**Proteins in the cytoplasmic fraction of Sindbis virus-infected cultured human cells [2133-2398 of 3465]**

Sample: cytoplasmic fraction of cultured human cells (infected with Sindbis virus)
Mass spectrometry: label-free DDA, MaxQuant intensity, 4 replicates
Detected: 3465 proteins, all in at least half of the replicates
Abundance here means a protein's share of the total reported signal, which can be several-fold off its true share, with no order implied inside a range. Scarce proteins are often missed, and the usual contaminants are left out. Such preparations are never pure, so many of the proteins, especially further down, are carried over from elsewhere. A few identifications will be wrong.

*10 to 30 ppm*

| symbol | protein name | known location |
| --- | --- | --- |
| AAR2 | Protein AAR2 homolog |  |
| ABCB10 | ATP-binding cassette sub-family B member 10, mitochondrial | mitochondrion |
| ACOX1 | Peroxisomal acyl-coenzyme A oxidase 1 | peroxisome |
| ACSL4 | Long-chain-fatty-acid--CoA ligase 4 | mitochondrion and peroxisome |
| AHNAK | Neuroblast differentiation-associated protein AHNAK | nucleus |
| AK3 | GTP:AMP phosphotransferase AK3, mitochondrial | mitochondrion |
| AKAP8 | A-kinase anchor protein 8 | nucleus and nucleolus |
| AKT2 | RAC-beta serine/threonine-protein kinase | cytoplasm and nucleus |
| ALKBH5 | RNA demethylase ALKBH5 | nucleus |
| ANAPC1 | Anaphase-promoting complex subunit 1 |  |
| ANKFY1 | Rabankyrin-5 | cytoplasm and endosome membrane |
| ANKLE2 | Ankyrin repeat and LEM domain-containing protein 2 | endoplasmic reticulum |
| APOO | MICOS complex subunit MIC26 | mitochondrion and secreted |
| ARPC1B | Actin-related protein 2/3 complex subunit 1B | cytoplasm and cytoskeleton |
| ASCC1 | Activating signal cointegrator 1 complex subunit 1 | nucleus |
| ATP6V0A1 | V-type proton ATPase 116 kDa subunit a 1 | cytoplasmic vesicle and clathrin-coated vesicle membrane |
| ATP6V0D1 | V-type proton ATPase subunit d 1 | membrane and lysosome |
| BCAT1 | Branched-chain-amino-acid aminotransferase, cytosolic | cytoplasm |
| BIRC6 | Dual E2 ubiquitin-conjugating enzyme/E3 ubiquitin-protein ligase BIRC6 | Golgi and endosome |
| BLM | RecQ-like DNA helicase BLM | nucleus |
| BUB1B | Mitotic checkpoint serine/threonine-protein kinase BUB1 beta | cytoplasm and nucleus |
| C1orf52 | UPF0690 protein C1orf52 |  |
| C8orf33 | UPF0488 protein C8orf33 |  |
| CBX5 | Chromobox protein homolog 5 | nucleus and chromosome |
| CD47 | Leukocyte surface antigen CD47 | cell membrane |
| CD9 | CD9 antigen | cell membrane and membrane |
| CDC16 | Cell division cycle protein 16 homolog | cytoplasm and cytoskeleton |
| CFAP20 | Cilia- and flagella-associated protein 20 | nucleus and cytoplasm |
| CFAP298 | Cilia- and flagella-associated protein 298 | cytoplasm and cytoskeleton |
| CHMP1A | Charged multivesicular body protein 1a | cytoplasm and endosome membrane |
| CHMP2B | Charged multivesicular body protein 2b | cytoplasm and cytosol |
| CHTOP | Chromatin target of PRMT1 protein | nucleus and nucleolus |
| CIAO1 | Probable cytosolic iron-sulfur protein assembly protein CIAO1 | cytoplasm |
| CKS2 | Cyclin-dependent kinases regulatory subunit 2 |  |
| CNOT7 | CCR4-NOT transcription complex subunit 7 | nucleus and cytoplasm |
| COMT | Catechol O-methyltransferase | cytoplasm and cell membrane |
| COPS7A | COP9 signalosome complex subunit 7a | cytoplasm and nucleus |
| CPSF3 | Cleavage and polyadenylation specificity factor subunit 3 | nucleus |
| CTBP1 | C-terminal-binding protein 1 | cytoplasm and nucleus |
| CTSA | Lysosomal protective protein | lysosome |
| CUL5 | Cullin-5 | nucleus |
| CYB5R1 | NADH-cytochrome b5 reductase 1 | membrane |
| CYFIP2 | Cytoplasmic FMR1-interacting protein 2 | cytoplasm and nucleus |
| CYP51A1 | Lanosterol 14-alpha demethylase | endoplasmic reticulum and microsome membrane |
| DACH1 | Dachshund homolog 1 | nucleus |
| DCAF1 | DDB1- and CUL4-associated factor 1 | cytoplasm and nucleus |
| DCK | Deoxycytidine kinase | nucleus |
| DCP1A | mRNA-decapping enzyme 1A | cytoplasm and p-body |
| DDX47 | Probable ATP-dependent RNA helicase DDX47 | nucleus and nucleolus |
| DEGS1 | Sphingolipid delta(4)-desaturase DES1 | mitochondrion and endoplasmic reticulum |
| DICER1 | Endoribonuclease Dicer | cytoplasm and perinuclear region |
| DIMT1 | Dimethyladenosine transferase | nucleus and nucleoplasm |
| DIP2B | Disco-interacting protein 2 homolog B | cell projection and dendrite |
| DKC1 | H/ACA ribonucleoprotein complex subunit DKC1 | nucleus and nucleolus |
| DLG1 | Disks large homolog 1 | cell membrane and basolateral cell membrane |
| DNAJC21 | DnaJ homolog subfamily C member 21 | cytoplasm and nucleus |
| DNPEP | Aspartyl aminopeptidase | cytoplasm |
| DOCK7 | Dedicator of cytokinesis protein 7 | cell projection and axon |
| DYNC2H1 | Cytoplasmic dynein 2 heavy chain 1 | cytoplasm and cytoskeleton |
| EDC3 | Enhancer of mRNA-decapping protein 3 | cytoplasm and p-body |
| ELP2 | Elongator complex protein 2 | cytoplasm and nucleus |
| ENY2 | Transcription and mRNA export factor ENY2 | nucleus and nucleoplasm |
| ERC1 | ELKS/Rab6-interacting/CAST family member 1 | cytoplasm and cytoskeleton |
| EXOC7 | Exocyst complex component 7 | cytoplasm and cytosol |
| EXOSC9 | Exosome complex component RRP45 | cytoplasm and nucleus |
| FAH | Fumarylacetoacetase |  |
| FAHD1 | Oxaloacetate tautomerase FAHD1, mitochondrial | mitochondrion and cytoplasm |
| FAM120A | Constitutive coactivator of PPAR-gamma-like protein 1 | cytoplasm and cell membrane |
| FAM169A | Soluble lamin-associated protein of 75 kDa | nucleus |
| FANCD2 | Fanconi anemia group D2 protein | nucleus |
| FBLL1 | RNA 2'-O-methyltransferase FBLL1 | nucleus and nucleolus |
| FDXR | NADPH:adrenodoxin oxidoreductase, mitochondrial | mitochondrion |
| FECH | Ferrochelatase, mitochondrial | mitochondrion |
| FKBP2 | Peptidyl-prolyl cis-trans isomerase FKBP2 | endoplasmic reticulum |
| FLOT1 | Flotillin-1 | cell membrane and endosome |
| FLOT2 | Flotillin-2 | cell membrane and membrane |
| FNTA | Protein farnesyltransferase/geranylgeranyltransferase type-1 subunit alpha |  |
| GABARAPL2 | Gamma-aminobutyric acid receptor-associated protein-like 2 | cytoplasmic vesicle and autophagosome |
| GADD45GIP1 | Large ribosomal subunit protein mL64 | mitochondrion and nucleus |
| GATAD2A | Transcriptional repressor p66-alpha | nucleus and chromosome |
| GGA1 | ADP-ribosylation factor-binding protein GGA1 | Golgi and endosome membrane |
| GIT1 | ARF GTPase-activating protein GIT1 | cytoplasm and synapse |
| GLUL | Glutamine synthetase | cytoplasm and cytosol |
| GNA11 | Guanine nucleotide-binding protein subunit alpha-11 | cell membrane and cytoplasm |
| GNL1 | Guanine nucleotide-binding protein-like 1 |  |
| GSN | Gelsolin | cytoplasm and cytoskeleton |
| HAGH | Hydroxyacylglutathione hydrolase, mitochondrial | mitochondrion and cytoplasm |
| HDHD5 | Haloacid dehalogenase-like hydrolase domain-containing 5 |  |
| HGH1 | Protein HGH1 homolog |  |
| HOOK1 | Protein Hook homolog 1 | cytoplasm and cytoskeleton |
| IFT27 | Intraflagellar transport protein 27 homolog | cell projection and cilium |
| IGF2R | Cation-independent mannose-6-phosphate receptor | Golgi and endosome membrane |
| ILKAP | Integrin-linked kinase-associated serine/threonine phosphatase 2C | cytoplasm |
| ITCH | E3 ubiquitin-protein ligase Itchy homolog | cell membrane and cytoplasm |
| IWS1 | Protein IWS1 homolog | nucleus |
| KNTC1 | Kinetochore-associated protein 1 | cytoplasm and nucleus |
| KPNA1 | Importin subunit alpha-5 | cytoplasm and nucleus |
| KRAS | GTPase KRas | cell membrane and endomembrane system |
| LACTB2 | Endoribonuclease LACTB2 | mitochondrion |
| LANCL1 | Glutathione S-transferase LANCL1 | cytoplasm and cell membrane |
| LARP4 | La-related protein 4 | cytoplasm and stress granule |
| LARP4B | La-related protein 4B | cytoplasm and cytosol |
| LIMA1 | LIM domain and actin-binding protein 1 | cytoplasm and cell junction |
| LIN28B | Protein lin-28 homolog B | nucleus and nucleolus |
| LPP | Lipoma-preferred partner | nucleus and cytoplasm |
| LRWD1 | Leucine-rich repeat and WD repeat-containing protein 1 | nucleus and chromosome |
| LSR | Lipolysis-stimulated lipoprotein receptor | cell membrane and cell junction |
| LUZP1 | Leucine zipper protein 1 | cytoplasm and cytoskeleton |
| LZTFL1 | Leucine zipper transcription factor-like protein 1 | cytoplasm |
| MAN2B1 | Lysosomal alpha-mannosidase | lysosome |
| MAP1S | Microtubule-associated protein 1S | nucleus and cytoplasm |
| MAP3K14 | Mitogen-activated protein kinase kinase kinase 14 | cytoplasm |
| MCAT | Malonyl-CoA-acyl carrier protein transacylase, mitochondrial | mitochondrion |
| MCRIP1 | Mapk-regulated corepressor-interacting protein 1 | nucleus and cytoplasm |
| MFAP1 | Microfibrillar-associated protein 1 | nucleus |
| MINDY3 | Ubiquitin carboxyl-terminal hydrolase MINDY-3 | nucleus |
| MMAB | Corrinoid adenosyltransferase MMAB | mitochondrion |
| MOCS2 | Molybdopterin synthase catalytic subunit | cytoplasm and cytosol |
| MPC2 | Mitochondrial pyruvate carrier 2 | mitochondrion |
| MRPL1 | Large ribosomal subunit protein uL1m | mitochondrion |
| MRPL22 | Large ribosomal subunit protein uL22m | mitochondrion |
| MRPL38 | Large ribosomal subunit protein mL38 | mitochondrion |
| MRPL41 | Large ribosomal subunit protein mL41 | mitochondrion |
| MRPL43 | Large ribosomal subunit protein mL43 | mitochondrion |
| MRPL47 | Large ribosomal subunit protein uL29m | mitochondrion |
| MRPL52 | Large ribosomal subunit protein mL52 | mitochondrion |
| MRPL55 | Large ribosomal subunit protein mL55 | mitochondrion |
| MRPL58 | Large ribosomal subunit protein mL62 | mitochondrion |
| MRPS10 | Small ribosomal subunit protein uS10m | mitochondrion |
| MRPS5 | Small ribosomal subunit protein uS5m | mitochondrion |
| MRRF | Ribosome-recycling factor, mitochondrial | mitochondrion |
| MSH3 | DNA mismatch repair protein Msh3 |  |
| MSI1 | RNA-binding protein Musashi homolog 1 | cytoplasm and nucleus |
| MTX2 | Metaxin-2 | mitochondrion |
| MXRA7 | Matrix-remodeling-associated protein 7 | membrane |
| NDC1 | Nucleoporin NDC1 | nucleus and nuclear pore complex |
| NDUFA12 | NADH dehydrogenase [ubiquinone] 1 alpha subcomplex subunit 12 | mitochondrion |
| NDUFB11 | NADH dehydrogenase [ubiquinone] 1 beta subcomplex subunit 11, mitochondrial | mitochondrion |
| NDUFB9 | NADH dehydrogenase [ubiquinone] 1 beta subcomplex subunit 9 | mitochondrion |
| NDUFS7 | NADH dehydrogenase [ubiquinone] iron-sulfur protein 7, mitochondrial | mitochondrion |
| NDUFV2 | NADH dehydrogenase [ubiquinone] flavoprotein 2, mitochondrial | mitochondrion |
| NECAP2 | Adaptin ear-binding coat-associated protein 2 | cytoplasmic vesicle and clathrin-coated vesicle membrane |
| NELFB | Negative elongation factor B | nucleus |
| NELFCD | Negative elongation factor C/D | nucleus |
| NIPSNAP2 | Protein NipSnap homolog 2 | mitochondrion |
| NMD3 | 60S ribosomal export protein NMD3 | cytoplasm and nucleus |
| NME3 | Nucleoside diphosphate kinase 3 | mitochondrion and cytoplasm |
| NOL9 | Polynucleotide 5'-hydroxyl-kinase NOL9 | nucleus and nucleolus |
| NOP16 | Nucleolar protein 16 | nucleus and nucleolus |
| NT5C2 | Cytosolic purine 5'-nucleotidase | cytoplasm and cytosol |
| NUCB1 | Nucleobindin-1 | Golgi and cytoplasm |
| NUDCD1 | NudC domain-containing protein 1 | cytoplasm and nucleus |
| NUDT1 | Oxidized purine nucleoside triphosphate hydrolase | cytoplasm and cytosol |
| NUDT4 | Diphosphoinositol polyphosphate phosphohydrolase 2 | cytoplasm |
| NUP107 | Nuclear pore complex protein Nup107 | nucleus and nuclear pore complex |
| NUP205 | Nuclear pore complex protein Nup205 | nucleus and nuclear pore complex |
| NUP214 | Nuclear pore complex protein Nup214 | nucleus and nuclear pore complex |
| NUP54 | Nucleoporin p54 | nucleus and nuclear pore complex |
| NUP62 | Nuclear pore glycoprotein p62 | nucleus and nuclear pore complex |
| NXN | Nucleoredoxin | cytoplasm and cytosol |
| ORC2 | Origin recognition complex subunit 2 | nucleus |
| ORC3 | Origin recognition complex subunit 3 | nucleus and chromosome |
| OSBPL11 | Oxysterol-binding protein-related protein 11 | late endosome membrane and Golgi |
| PC | Pyruvate carboxylase, mitochondrial | mitochondrion |
| PCYT1A/PCYT1B | Choline-phosphate cytidylyltransferase A | cytoplasm and cytosol |
| PDLIM3 | PDZ and LIM domain protein 3 | cytoplasm and myofibril |
| PDXP | Chronophin | cytoplasm and cytosol |
| PELO | Protein pelota homolog | cytoplasm |
| PEX19 | Peroxisomal biogenesis factor 19 | cytoplasm and peroxisome |
| PHAX | Phosphorylated adapter RNA export protein | nucleus and nucleoplasm |
| PICALM | Phosphatidylinositol-binding clathrin assembly protein | cell membrane and membrane |
| PIGK | GPI-anchor transamidase | endoplasmic reticulum |
| PIH1D1 | PIH1 domain-containing protein 1 | nucleus |
| PMVK | Phosphomevalonate kinase | cytoplasm and cytosol |
| POLDIP3 | Polymerase delta-interacting protein 3 | nucleus and cytoplasm |
| POLE3 | DNA polymerase epsilon subunit 3 | nucleus |
| PPFIA1 | Liprin-alpha-1 | cytoplasm and cell cortex |
| PPID | Peptidyl-prolyl cis-trans isomerase D | cytoplasm and nucleus |
| PPP1R11 | E3 ubiquitin-protein ligase PPP1R11 |  |
| PPP2R1B | Serine/threonine-protein phosphatase 2A 65 kDa regulatory subunit A beta isoform |  |
| PRKAR2B | cAMP-dependent protein kinase type II-beta regulatory subunit | cytoplasm and cell membrane |
| PRKCA | Protein kinase C alpha type | cytoplasm and cell membrane |
| PRKCI | Protein kinase C iota type | cytoplasm and membrane |
| PSME3IP1 | PSME3-interacting protein | nucleus |
| PTRHD1 | Putative peptidyl-tRNA hydrolase PTRHD1 |  |
| PYCR3 | Pyrroline-5-carboxylate reductase 3 | cytoplasm |
| QRICH1 | Transcriptional regulator QRICH1 | nucleus and cytoplasm |
| QSOX2 | Sulfhydryl oxidase 2 | membrane and secreted |
| RAB13 | Ras-related protein Rab-13 | cell membrane and cytoplasmic vesicle membrane |
| RABGGTA | Geranylgeranyl transferase type-2 subunit alpha |  |
| RALY | RNA-binding protein Raly | nucleus |
| RANBP2 | E3 SUMO-protein ligase RanBP2 | nucleus and nuclear pore complex |
| RBM10 | RNA-binding protein 10 | nucleus |
| RBM42 | RNA-binding protein 42 | nucleus and cytoplasm |
| REEP5 | Receptor expression-enhancing protein 5 | endoplasmic reticulum and sarcoplasmic reticulum membrane |
| RELA | Transcription factor p65 | nucleus and cytoplasm |
| REPS1 | RalBP1-associated Eps domain-containing protein 1 | membrane and clathrin-coated pit |
| RFC3 | Replication factor C subunit 3 | nucleus |
| RGS10 | Regulator of G-protein signaling 10 | cytoplasm and cytosol |
| RHOG | Rho-related GTP-binding protein RhoG | cell membrane |
| RMDN1 | Regulator of microtubule dynamics protein 1 | cytoplasm and cytoskeleton |
| RNASEH2C | Ribonuclease H2 subunit C | nucleus |
| RNGTT | mRNA-capping enzyme | nucleus |
| RPRD2 | Regulation of nuclear pre-mRNA domain-containing protein 2 |  |
| SCAF8 | SR-related and CTD-associated factor 8 | nucleus |
| SCCPDH | Saccharopine dehydrogenase-like oxidoreductase |  |
| SCLY | Selenocysteine lyase | cytoplasm and cytosol |
| SDF2 | Stromal cell-derived factor 2 | secreted |
| SIN3A | Paired amphipathic helix protein Sin3a | nucleus and nucleolus |
| SIRT1 | NAD-dependent protein deacetylase sirtuin-1 | nucleus and pml body |
| SIRT2 | NAD-dependent protein deacetylase sirtuin-2 | nucleus and cytoplasm |
| SLC39A14 | Metal cation symporter ZIP14 | cell membrane and apical cell membrane |
| SLC7A1 | High affinity cationic amino acid transporter 1 | cell membrane |
| SLFN11 | Schlafen family member 11 | nucleus and chromosome |
| SMARCAD1 | SWI/SNF-related matrix-associated actin-dependent regulator of chromatin subfamily A containing DEAD/H box 1 | nucleus and chromosome |
| SMARCE1 | SWI/SNF-related matrix-associated actin-dependent regulator of chromatin subfamily E member 1 | nucleus |
| SPR | Sepiapterin reductase | cytoplasm |
| SURF2 | Surfeit locus protein 2 |  |
| SYNE2 | Nesprin-2 | nucleus and sarcoplasmic reticulum membrane |
| TACC3 | Transforming acidic coiled-coil-containing protein 3 | cytoplasm and cytoskeleton |
| TFIP11 | Tuftelin-interacting protein 11 | cytoplasm and nucleus |
| TIMM17B | Mitochondrial import inner membrane translocase subunit Tim17-B | mitochondrion |
| TIMM23/TIMM23B | Mitochondrial import inner membrane translocase subunit Tim23 | mitochondrion |
| TIMM8A | Mitochondrial import inner membrane translocase subunit Tim8 A | mitochondrion |
| TKFC | Triokinase/FMN cyclase |  |
| TMA16 | Translation machinery-associated protein 16 | nucleus |
| TMED1 | Transmembrane emp24 domain-containing protein 1 | cell membrane and endoplasmic reticulum |
| TMED4 | Transmembrane emp24 domain-containing protein 4 | endoplasmic reticulum |
| TMED5 | Transmembrane emp24 domain-containing protein 5 | endoplasmic reticulum and Golgi |
| TMPRSS9 | Transmembrane protease serine 9 | cell membrane |
| TMX2 | Thioredoxin-related transmembrane protein 2 | endoplasmic reticulum and mitochondrion |
| TMX3 | Protein disulfide-isomerase TMX3 | endoplasmic reticulum |
| TOMM20 | Mitochondrial import receptor subunit TOM20 homolog | mitochondrion |
| TOR1A | Torsin-1A | endoplasmic reticulum and nucleus |
| TP53RK | EKC/KEOPS complex subunit TP53RK | cytoplasm and nucleus |
| TPMT | Thiopurine S-methyltransferase | cytoplasm |
| TPP1 | Tripeptidyl-peptidase 1 | lysosome and melanosome |
| TTC9C | Tetratricopeptide repeat protein 9C |  |
| TXN2 | Thioredoxin, mitochondrial | mitochondrion |
| UBE2E1/UBE2E2/UBE2E3 | Ubiquitin-conjugating enzyme E2 E1 | nucleus |
| UBE3A | Ubiquitin-protein ligase E3A | cytoplasm and nucleus |
| UBE4A | Ubiquitin conjugation factor E4 A | cytoplasm |
| UBE4B | Ubiquitin conjugation factor E4 B | cytoplasm and nucleus |
| UBQLN4 | Ubiquilin-4 | nucleus and cytoplasm |
| UBXN4 | UBX domain-containing protein 4 | endoplasmic reticulum and nucleus |
| UNC119B | Protein unc-119 homolog B | cell projection and cilium |
| URM1 | Ubiquitin-related modifier 1 | cytoplasm |
| USP39 | Ubiquitin carboxyl-terminal hydrolase 39 | nucleus |
| UTP20 | Small subunit processome component 20 homolog | nucleus and nucleolus |
| UTP25 | U3 small nucleolar RNA-associated protein 25 homolog | nucleus and nucleolus |
| VAMP7 | Vesicle-associated membrane protein 7 | cytoplasmic vesicle and secretory vesicle membrane |
| VMA21 | Vacuolar ATPase assembly integral membrane protein VMA21 | endoplasmic reticulum and cytoplasmic vesicle |
| VPS45 | Vacuolar protein sorting-associated protein 45 | Golgi and endosome membrane |
| WASF2 | Actin-binding protein WASF2 | cytoplasm and cytoskeleton |
| WDR11 | WD repeat-containing protein 11 | cytoplasm and cytoskeleton |
| WDR26 | WD repeat-containing protein 26 | cytoplasm and nucleus |
| WDR4 | tRNA (guanine-N(7)-)-methyltransferase non-catalytic subunit WDR4 | nucleus and chromosome |
| WDR41 | WD repeat-containing protein 41 | cytoplasm |
| WDR70 | WD repeat-containing protein 70 |  |
| XAB2 | Pre-mRNA-splicing factor SYF1 | nucleus |
| YES1 | Tyrosine-protein kinase Yes | cell membrane and cytoplasm |
| YY1 | Transcriptional repressor protein YY1 | nucleus |
| ZC3H18 | Zinc finger CCCH domain-containing protein 18 | nucleus |
| ZC3HC1 | Zinc finger C3HC-type protein 1 | nucleus |
| ZNF598 | E3 ubiquitin-protein ligase ZNF598 | cytoplasm and cytosol |
| ZNRD2 | Protein ZNRD2 | cytoplasm |